# SNED1, Sushi, nidogen and EGF-like domain-containing protein 1 in Homo sapiens [Q8TER0]

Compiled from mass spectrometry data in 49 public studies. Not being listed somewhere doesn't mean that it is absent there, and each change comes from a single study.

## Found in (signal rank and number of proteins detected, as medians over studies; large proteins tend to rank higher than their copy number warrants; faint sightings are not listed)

carotid atherosclerotic plaque [no. 280 of 4400 (1 study)]
lens capsule [no. 370 of 680 (2 studies, 310 to 440)]
cerebrospinal fluid [no. 570 of 1200 (9 studies, middle half 470 to 660)]
aqueous humor [no. 610 of 1300 (2 studies, 490 to 730)]
blood plasma [no. 620 of 960 (4 studies, 540 to 630)]
articular cartilage [no. 1400 of 3800 (2 studies, 260 to 2600)]
urine [no. 1200 of 2100 (2 studies, 1000 to 1500)]
endothelial colony forming cells [no. 2500 of 8300 (1 study)]
myospheres [no. 1500 of 2500 (1 study)]
mesenchymal stem cells [no. 2400 of 6300 (1 study)]
meninges [no. 1800 of 3100 (1 study)]
synovial membrane [no. 2900 of 7000 (1 study)]
midbrain organoids [no. 2900 of 6300 (1 study)]
BT-549 cells [no. 4000 of 7000 (1 study)]
thoracic aorta [no. 4500 of 6800 (1 study)]
blood outgrowth endothelial cells [no. 5500 of 8300 (1 study)]

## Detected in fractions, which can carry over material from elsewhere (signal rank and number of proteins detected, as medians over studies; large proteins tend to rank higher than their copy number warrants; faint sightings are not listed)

ASC52telo cells, extracellular vesicles [no. 260 of 3700 (1 study)]
cerebrospinal fluid, extracellular vesicles [no. 230 of 1300 (1 study)]
blood plasma, depleted of abundant proteins [no. 320 of 2000 (2 studies, 270 to 360)]
bone marrow mesenchymal stromal cells, culture medium [no. 360 of 1900 (1 study)]
cerebrospinal fluid, bead-enriched fraction [no. 360 of 1500 (1 study)]
dental pulp stem cells, culture medium [no. 560 of 2300 (1 study)]
stem cells from human exfoliated deciduous teeth, culture medium [no. 570 of 2100 (1 study)]

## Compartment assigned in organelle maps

mitochondrion (UniProt gives secreted and extracellular space) [NCI-H1975 cells]

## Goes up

osteogenic induction for 14 days vs growth medium (day 0), mock control cells, in human ASC/TERT1 adipose-derived mesenchymal stem cells carrying an empty vector: quantified only in mock day 14 (n=3)
4 months after COVID-19 vs acute phase, in serum from human adults depleted of abundant proteins: 2-fold (n=16)

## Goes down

adrenocortical tumour vs normal adrenal tissue, in adrenal gland tissue from children: 1.7-fold (n=32)
COVID-19 patients vs healthy controls, in high-abundance-protein-depleted serum from adult humans: 1.3-fold (n=7)
CHIR99021 vs untreated, in concentrated conditioned medium of human bone marrow-derived multipotent stromal cells cultured in serum-free medium: 2-fold (n=4)
CHIR99021 plus IFN-gamma vs untreated, in concentrated conditioned medium of human bone marrow-derived multipotent stromal cells cultured in serum-free medium: 1.9-fold (n=4)
0.1% blood spike-in vs no blood, in cerebrospinal fluid from human donors: 9.9-fold (n=4)
iPSC 201B7 vs parental dermal fibroblasts, in human induced pluripotent stem cells 201B7 vs human dermal fibroblasts HDF1388 in culture: quantified only in Fibroblasts (n=3)
day 3 vs day 0 of neuronal induction, 2D culture, in human ReNcell neural stem cells differentiated into neurons: 1.9-fold (n=2)
day 18 vs day 0 of neuronal induction, 2D culture, in human ReNcell neural stem cells differentiated into neurons: 1.5-fold (n=2)
12 h after enzymatic dissociation vs undissociated monolayer, in human induced pluripotent stem cell-derived retinal pigment epithelium monolayers: 4.7-fold (n=3)
48 h after enzymatic dissociation vs undissociated monolayer, in human induced pluripotent stem cell-derived retinal pigment epithelium monolayers: 5-fold (n=3)

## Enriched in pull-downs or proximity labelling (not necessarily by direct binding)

OxPAPC liposome pull-down vs PAPC liposome pull-down, SDS eluate, in streptavidin-bead pull-downs from pooled human blood plasma: 4.1-fold (n=3)
nanoparticle set A enrichment vs no nanoparticles, in human cerebrospinal fluid peptides in the flow-through of mixed-mode anion exchange glycopeptide enrichment: 6.6-fold (n=2)

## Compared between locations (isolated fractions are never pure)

anion exchange late peak vs protein extract, in guanidine-HCl extracts of thoracic aortic aneurysm tissue from patients: 3.7-fold higher (n=4)
extracellular vesicles vs input CSF, in Homo sapiens cerebrospinal fluid: 5.2-fold higher (n=2, technical repeats)